**BCAM2251 Amino acid solute binding component of ABC transporter in Burkholderia cenocepacia [B4EGW5]**

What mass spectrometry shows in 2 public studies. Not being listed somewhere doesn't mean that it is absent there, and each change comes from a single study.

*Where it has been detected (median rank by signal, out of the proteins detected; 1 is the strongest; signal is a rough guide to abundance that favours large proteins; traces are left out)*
  cultured cells | no. 96 of 2200 (2 studies, 50 to 140)

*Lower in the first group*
  pglL deletion vs wild type [Burkholderia cenocepacia K56-2 whole cells grown in LB]: 1.5x (n=5)
  OGC deletion vs wild type [Burkholderia cenocepacia K56-2 whole cells grown in LB]: 1.9x (n=5)
  pglL and OGC double deletion vs wild type [Burkholderia cenocepacia K56-2 whole cells grown in LB]: 1.7x (n=5)